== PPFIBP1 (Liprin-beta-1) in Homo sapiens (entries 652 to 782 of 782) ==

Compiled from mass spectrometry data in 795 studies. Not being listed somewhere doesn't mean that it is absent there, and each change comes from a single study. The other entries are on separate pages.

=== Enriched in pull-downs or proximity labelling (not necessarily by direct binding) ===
- BirA*-KRasG12V pull-down vs BirA* alone, cells on plastic dishes — streptavidin pull-downs from a human pancreatic cell line (KP4, Suit-2 or h6c7) expressing BirA* constructs — 170x (n=3)
- endocytosed biotinylated capture vs control capture, hypoxia — streptavidin pull-downs from human U87MG glioma cells — 3.2x (n=3)

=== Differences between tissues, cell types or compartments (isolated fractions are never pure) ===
- late vs early endosomes, infected without amphotericin B — Homo sapiens A549 cells — 2.2x lower (n=3)
- primary adipocytes vs stromal vascular fraction — Homo sapiens — 3.9x lower (n=7)
- anion exchange early peak vs protein extract — guanidine-HCl extracts of thoracic aortic aneurysm tissue from patients — 6.7x higher (n=3)
- anion exchange late peak vs early peak — guanidine-HCl extracts of thoracic aortic aneurysm tissue from patients — 3.1x lower (n=3)
- CAF secretome vs colorectal cancer cell secretome — Homo sapiens culture medium — 1.4x higher (n=9)
- fibroblasts vs embryonic stem cells — Homo sapiens — 3x higher (n=3)
- fibroblastic foci vs IPF alveoli — laser-capture microdissected formalin-fixed lung tissue from humans — 1.8x higher (n=12)
- fibroblasts vs iPSCs — Homo sapiens — 2.4x higher (n=3)
- foreskin fibroblasts vs H9 embryonic stem cells — Homo sapiens — 2.5x higher (n=3)
- foreskin fibroblasts vs HS980 embryonic stem cells — Homo sapiens — 2.5x higher (n=3)
- nuclear vs cytoplasmic fraction, mock-infected — Homo sapiens foreskin fibroblasts — 2x lower (n=3)
- HBMEC/ciB vs hCMEC/D3 plasma membrane — Homo sapiens plasma membrane — 2.3x lower (n=3)
- hepatic stellate cells vs hepatocytes — Homo sapiens — 4.3x higher (n=3)
- HepG2 cells vs PH5CH hepatocytes — Homo sapiens — 1.5x lower (n=3)
- HUVECs vs iPSCs — Homo sapiens — 7.3x higher (n=3)
- KURAMOCHI vs OVSAHO cells — Homo sapiens — 1.9x higher (n=6)
- KURAMOCHI vs NIHOVCAR3 cells — Homo sapiens — 1.6x lower (n=6)
- KURAMOCHI vs CAOV3 cells — Homo sapiens — 3x higher (n=6)
- liver sinusoidal endothelial cells vs hepatocytes — Homo sapiens — 9.2x higher (n=3)
- stroma vs tumor epithelium — Homo sapiens — 3.3x higher (n=15)
- PC3 vs 22RV1 cells, both vehicle controls in full medium — Homo sapiens — 3.5x higher (n=2)
- RKO cells vs iPSCs — Homo sapiens — 2.4x higher (n=3)
- small extracellular vesicles vs cell lysate — human SW480 colorectal cancer cells — 23x higher (n=3)
- large extracellular vesicles vs cell lysate — human SW480 colorectal cancer cells — 23x higher (n=3)
- small membrane-bound remnants vs cell lysate — human SW480 colorectal cancer cells — 13x higher (n=3)
- small extracellular vesicles vs cell lysate — human SW620 colorectal cancer cells — 18x higher (n=3)
- large extracellular vesicles vs cell lysate — human SW620 colorectal cancer cells — 15x higher (n=3)
- small membrane-bound remnants vs cell lysate — human SW620 colorectal cancer cells — 6.4x higher (n=3)
- extracellular vesicles vs whole cell lysate — Homo sapiens trophectoderm stem cells — 14x higher (n=6)

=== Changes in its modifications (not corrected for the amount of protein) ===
- S1003 phosphorylation (Q86W92): cisplatin for 24 h vs untreated, V5 control cells — human OVCAR5 ovarian cancer cells — 5.4x higher (n=4)
- S1003 phosphorylation (Q86W92): DYRK1A(WT)-SFB overexpression vs parental — human RPE-1 retinal pigment epithelial cells — 1.5x higher (n=4)
- S1003 phosphorylation (Q86W92): kinase-dead DYRK1A(K188R)-SFB vs wild-type DYRK1A-SFB overexpression — human RPE-1 retinal pigment epithelial cells — 1.4x lower (n=4)
- S1003 phosphorylation (Q86W92): hypoxia and glucose deprivation vs normoxia and glucose-replete — human T24 bladder cancer cells — 2x lower (n=3)
- S1009 phosphorylation (Q86W92): okadaic acid vs untreated — human retinal pigment epithelial cells — 1.5x higher (n=3)
- S361 phosphorylation (Q86W92): CT45 siRNA vs control siRNA, untreated — human 59M ovarian cancer cells — 2.6x lower (n=4)
- S363 phosphorylation (Q86W92): CT45 siRNA vs control siRNA, untreated — human 59M ovarian cancer cells — 2.6x lower (n=4)
- S37 phosphorylation (Q86W92): 10% serum (10 min) vs untreated — human BT-474 cells — 2.4x higher (n=4)
- S37 phosphorylation (Q86W92): 10% serum (10 min) vs untreated — human cardiac myocytes (HCM) in culture — 2x lower (n=4)
- S37 phosphorylation (Q86W92): 10% serum (10 min) vs untreated — human HaCaT cells — 2.2x higher (n=4)
- S37 phosphorylation (Q86W92): 10% serum (10 min) vs untreated — human HepG2 cells — 1.9x higher (n=4)
- S37 phosphorylation (Q86W92): cisplatin for 24 h vs untreated, V5 control cells — human OVCAR5 ovarian cancer cells — 2.1x higher (n=4)
- S37 phosphorylation (Q86W92): cisplatin for 24 h vs untreated, V5-CT45 cells — human OVCAR5 ovarian cancer cells — 2.1x higher (n=4)
- S37 phosphorylation (Q86W92): USP7 inhibitor (2 h) vs untreated — human retinal pigment epithelial cells — 1.4x lower (n=3)
- S37 phosphorylation (Q86W92): 2 µM rosiglitazone vs solvent control — differentiated human SGBS adipocytes at day 12 — 3.5x lower (n=4)
- S37 phosphorylation (Q86W92): differentiated adipocytes (solvent) vs preadipocytes — differentiated human SGBS adipocytes at day 12 vs human SGBS preadipocytes — 4.7x higher (n=4)
- S40 phosphorylation (Q86W92): 10% serum (10 min) vs untreated — human DLD-1 cells — 4.4x higher (n=4)
- S40 phosphorylation (Q86W92): 10% serum (10 min) vs untreated — human HaCaT cells — 4.8x higher (n=4)
- S40 phosphorylation (Q86W92): 10% serum (10 min) vs untreated — human ML-1 cells — 2x higher (n=4)
- S40 phosphorylation (Q86W92): cisplatin for 24 h vs untreated, V5 control cells — human OVCAR5 ovarian cancer cells — 2.7x higher (n=4)
- S40 phosphorylation (Q86W92): cisplatin for 24 h vs untreated, V5-CT45 cells — human OVCAR5 ovarian cancer cells — 2.8x higher (n=4)
- S40 phosphorylation (Q86W92): trametinib (1 µM, 2 h) vs DMSO — human WM239a melanoma cells stably expressing BRAF V600E — 8.1x lower (n=4)
- S434 phosphorylation (Q86W92): brigatinib (2.5 µM, 24 h) vs untreated — human OVCAR-8 ovarian cancer cells — 1.6x lower (n=3)
- S459 phosphorylation (Q86W92): USP7 inhibitor (4 h) vs untreated — human retinal pigment epithelial cells — 2.2x higher (n=2)
- S459 phosphorylation (Q86W92): okadaic acid vs untreated — human retinal pigment epithelial cells — 4.7x higher (n=3)
- S459 phosphorylation (Q86W92): DYRK1B-SFB overexpression (doxycycline, 36 h) vs DYRK1B control line — human RPE1 epithelial cells — 1.7x higher (n=2)
- S460 phosphorylation (Q86W92): 10% serum (10 min) vs untreated — human ML-1 cells — 12x lower (n=4)
- S460 phosphorylation (Q86W92): USP7 inhibitor (4 h) vs untreated — human retinal pigment epithelial cells — 1.5x higher (n=2)
- S460 phosphorylation (Q86W92): okadaic acid vs untreated — human retinal pigment epithelial cells — 3.4x higher (n=3)
- S460 phosphorylation (Q86W92): DYRK1A(WT)-SFB overexpression vs parental — human RPE-1 retinal pigment epithelial cells — 1.3x higher (n=4)
- S460 phosphorylation (Q86W92): LB-100 (4 µM, 12 h) vs untreated — human SW-480 colorectal adenocarcinoma cells — 2.3x higher (n=4)
- S464 phosphorylation (Q86W92): vvDD-IL2 vaccinia virus infection vs mock — human PANC-1 pancreatic carcinoma cells — 1.7x lower (n=4)
- S466 phosphorylation (Q86W92): CT45 siRNA vs control siRNA, carboplatin — human 59M ovarian cancer cells — 1.6x lower (n=4)
- S466 phosphorylation (Q86W92): cisplatin for 24 h vs untreated, V5-CT45 cells — human OVCAR5 ovarian cancer cells — 1.6x lower (n=4)
- S466 phosphorylation (Q86W92): DYRK1B-SFB overexpression (doxycycline, 36 h) vs DYRK1B control line — human RPE1 epithelial cells — 1.3x higher (n=2)
- S466 phosphorylation (Q86W92): MRTX1257 (72 h) vs DMSO — human SW837 colorectal cancer cells — 1.5x lower (n=4)
- S524 phosphorylation (Q86W92): LB-100 (4 µM, 12 h) vs untreated — human SW-480 colorectal adenocarcinoma cells — 2.1x higher (n=4)
- S524 phosphorylation (Q86W92): MRTX1257 (72 h) vs DMSO — human SW837 colorectal cancer cells — 1.8x lower (n=4)
- S540 phosphorylation (Q86W92): CT45 siRNA vs control siRNA, untreated — human 59M ovarian cancer cells — 3.7x lower (n=4)
- S540 phosphorylation (Q86W92): calcium ionophore-derived EVs (30 min) vs PBS — human HMEC-1 microvascular endothelial cells — 3.7x lower (n=3)
- S540 phosphorylation (Q86W92): IGF-1 (10 nM, 15 min) vs unstimulated — human SH-SY5Y neuroblastoma cells, serum-starved for 4 h — 1.6x lower (n=6)
- S540 phosphorylation (Q86W92): 1Ins analog (10 nM, 15 min) vs unstimulated — human SH-SY5Y neuroblastoma cells, serum-starved for 4 h — 1.5x lower (n=6)
- S540 phosphorylation (Q86W92): LB-100 (4 µM, 12 h) vs untreated — human SW-480 colorectal adenocarcinoma cells — 2.3x higher (n=4)
- S562 phosphorylation (Q86W92): 10% serum (10 min) vs untreated — human cardiac myocytes (HCM) in culture — 20x higher (n=4)
- S571 phosphorylation (Q86W92): 10% serum (10 min) vs untreated — human HaCaT cells — 3.7x lower (n=4)
- S571 phosphorylation (Q86W92): DYRK1B-SFB overexpression (doxycycline, 36 h) vs DYRK1B control line — human RPE1 epithelial cells — 1.4x higher (n=2)
- S571 phosphorylation (Q86W92): LB-100 (4 µM, 12 h) vs untreated — human SW-480 colorectal adenocarcinoma cells — 2.2x higher (n=4)
- S579 phosphorylation (Q86W92): RICTOR shRNA vs scrambled shRNA, both not irradiated — human ACHN kidney cancer cells with RICTOR shRNA vs human ACHN kidney cancer cells with scrambled shRNA — 2x lower (n=4)
- S579 phosphorylation (Q86W92): monkeypox virus infection (24 h) vs mock — human foreskin fibroblast HFF-1 cells — 1.9x higher (n=5)
- S579 phosphorylation (Q86W92): 10% serum (10 min) vs untreated — human ML-1 cells — 65x lower (n=4)
- S579 phosphorylation (Q86W92): 2 µM rosiglitazone vs solvent control — differentiated human SGBS adipocytes at day 12 — 2.2x lower (n=4)
- S579 phosphorylation (Q86W92): differentiated adipocytes (solvent) vs preadipocytes — differentiated human SGBS adipocytes at day 12 vs human SGBS preadipocytes — 1.9x higher (n=4)
- S579 phosphorylation (Q86W92): MRTX1257 (72 h) vs DMSO — human SW837 colorectal cancer cells — 1.3x lower (n=4)
- S579 phosphorylation (Q86W92): 10 µM L41 (72 h) vs untreated — human U251 glioblastoma cells — 1.5x lower (n=4)
- S582 phosphorylation (Q86W92): 10% serum (10 min) vs untreated — human HaCaT cells — 3.3x lower (n=4)
- S582 phosphorylation (Q86W92): 10% serum (10 min) vs untreated — human MIA PaCa-2 cells — 2x lower (n=4)
- S599 phosphorylation (Q86W92): 2 µM rosiglitazone vs solvent control — differentiated human SGBS adipocytes at day 12 — 1.8x lower (n=4)
- S599 phosphorylation (Q86W92): differentiated adipocytes (solvent) vs preadipocytes — differentiated human SGBS adipocytes at day 12 vs human SGBS preadipocytes — 2.7x higher (n=4)
- S601 phosphorylation (Q86W92): 10% serum (10 min) vs untreated — human HaCaT cells — 1.6x lower (n=4)
- S601 phosphorylation (Q86W92): 10% serum (10 min) vs untreated — human MIA PaCa-2 cells — 1.6x lower (n=4)
- S601 phosphorylation (Q86W92): DYRK1B-SFB overexpression (doxycycline, 36 h) vs DYRK1B control line — human RPE1 epithelial cells — 3.1x higher (n=2)
- S601 phosphorylation (Q86W92): 2 µM rosiglitazone vs solvent control — differentiated human SGBS adipocytes at day 12 — 2.1x lower (n=4)
- S601 phosphorylation (Q86W92): differentiated adipocytes (solvent) vs preadipocytes — differentiated human SGBS adipocytes at day 12 vs human SGBS preadipocytes — 2.8x higher (n=4)
- S601 phosphorylation (Q86W92): MRTX1257 (72 h) vs DMSO — human SW837 colorectal cancer cells — 1.6x lower (n=4)
- S610 phosphorylation (Q86W92): MRTX1257 (72 h) vs DMSO — human SW837 colorectal cancer cells — 1.6x lower (n=4)
- S636 phosphorylation (Q86W92): 10% serum (10 min) vs untreated — human cardiac myocytes (HCM) in culture — 2.8x lower (n=4)
- S636 phosphorylation (Q86W92): 10% serum (10 min) vs untreated — human HaCaT cells — 1.5x lower (n=4)
- S636 phosphorylation (Q86W92): 10% serum (10 min) vs untreated — human ML-1 cells — 3x lower (n=4)
- S636 phosphorylation (Q86W92): USP7 inhibitor (4 h) vs untreated — human retinal pigment epithelial cells — 2.1x higher (n=2)
- S636 phosphorylation (Q86W92): okadaic acid vs untreated — human retinal pigment epithelial cells — 2x higher (n=3)
- S636 phosphorylation (Q86W92): DYRK1B-SFB overexpression (doxycycline, 36 h) vs DYRK1B control line — human RPE1 epithelial cells — 1.8x higher (n=2)
- S636 phosphorylation (Q86W92): IGF-1 (10 nM, 15 min) vs unstimulated — human SH-SY5Y neuroblastoma cells, serum-starved for 4 h — 1.7x lower (n=6)
- S636 phosphorylation (Q86W92): 1Ins analog (10 nM, 15 min) vs unstimulated — human SH-SY5Y neuroblastoma cells, serum-starved for 4 h — 1.7x lower (n=6)
- S636 phosphorylation (Q86W92): LB-100 (4 µM, 12 h) vs untreated — human SW-480 colorectal adenocarcinoma cells — 2.7x higher (n=4)
- S636 phosphorylation (Q86W92): MRTX1257 (24 h) vs DMSO — human SW837 colorectal cancer cells — 1.4x lower (n=4)
- S636 phosphorylation (Q86W92): MRTX1257 (72 h) vs DMSO — human SW837 colorectal cancer cells — 1.6x lower (n=4)
- S794 phosphorylation (Q86W92): CT45 siRNA vs control siRNA, untreated — human 59M ovarian cancer cells — 1.9x lower (n=4)
- S794 phosphorylation (Q86W92): 30 min anti-IgM stimulation vs unstimulated, both with DMSO solvent — human BL-2 Burkitt lymphoma cells — 1.4x lower (n=2)
- S794 phosphorylation (Q86W92): Salmonella infection (30 min) vs uninfected — human HCT116 cells — 1.9x lower (n=3)
- S794 phosphorylation (Q86W92): monkeypox virus infection (12 h) vs mock — human foreskin fibroblast HFF-1 cells — 2x higher (n=5)
- S794 phosphorylation (Q86W92): tamoxifen-resistant (TAMR) vs parental, both serum-starved and unstimulated — human MCF7 breast cancer cells — 4.1x lower (n=3)
- S794 phosphorylation (Q86W92): USP7 inhibitor (2 h) vs untreated — human retinal pigment epithelial cells — 2.2x higher (n=3)
- S794 phosphorylation (Q86W92): USP7 inhibitor (4 h) vs untreated — human retinal pigment epithelial cells — 2.8x higher (n=2)
- S794 phosphorylation (Q86W92): 2 µM rosiglitazone vs solvent control — differentiated human SGBS adipocytes at day 12 — 3.7x lower (n=4)
- S794 phosphorylation (Q86W92): differentiated adipocytes (solvent) vs preadipocytes — differentiated human SGBS adipocytes at day 12 vs human SGBS preadipocytes — 2.2x lower (n=4)
- S794 phosphorylation (Q86W92): LB-100 (4 µM, 12 h) vs untreated — human SW-480 colorectal adenocarcinoma cells — 1.7x higher (n=4)
- S794 phosphorylation (Q86W92): 10 µM L41 (72 h) vs untreated — human U251 glioblastoma cells — 1.9x lower (n=4)
- S794 phosphorylation (Q86W92): 1 µM ALGERNON (72 h) vs untreated — human U251 glioblastoma cells — 3x lower (n=4)
- S794 phosphorylation (Q86W92): 10 µM ALGERNON (72 h) vs untreated — human U251 glioblastoma cells — 1.6x higher (n=4)
- S999 phosphorylation (Q86W92): vvDD-IL2 vaccinia virus infection vs mock — human PANC-1 pancreatic carcinoma cells — 1.4x higher (n=4)
- S999 phosphorylation (Q86W92): hypoxia and glucose deprivation vs normoxia and glucose-replete — human T24 bladder cancer cells — 2.6x lower (n=3)
- T1005 phosphorylation (Q86W92): DYRK1A(WT)-SFB overexpression vs parental — human RPE-1 retinal pigment epithelial cells — 2.3x higher (n=4)
- T1005 phosphorylation (Q86W92): kinase-dead DYRK1A(K188R)-SFB vs wild-type DYRK1A-SFB overexpression — human RPE-1 retinal pigment epithelial cells — 1.7x lower (n=4)
- T1005 phosphorylation (Q86W92): MRTX1257 (72 h) vs DMSO — human SW837 colorectal cancer cells — 1.4x higher (n=4)
- T39 phosphorylation (Q86W92): trametinib (1 µM, 2 h) vs DMSO — human WM239a melanoma cells stably expressing BRAF V600E — 5.2x lower (n=4)
- T538 phosphorylation (Q86W92): 2 µM rosiglitazone vs solvent control — differentiated human SGBS adipocytes at day 12 — quantified only in solvent (n=4)
- T603 phosphorylation (Q86W92): MRTX1257 (24 h) vs DMSO — human MIA PaCa-2 pancreatic cancer cells — 1.5x higher (n=4)
- T603 phosphorylation (Q86W92): MRTX1257 (72 h) vs DMSO — human SW837 colorectal cancer cells — 1.5x lower (n=4)
- T798 phosphorylation (Q86W92): USP7 inhibitor (2 h) vs untreated — human retinal pigment epithelial cells — 2.2x higher (n=3)
- T798 phosphorylation (Q86W92): USP7 inhibitor (4 h) vs untreated — human retinal pigment epithelial cells — 2.8x higher (n=2)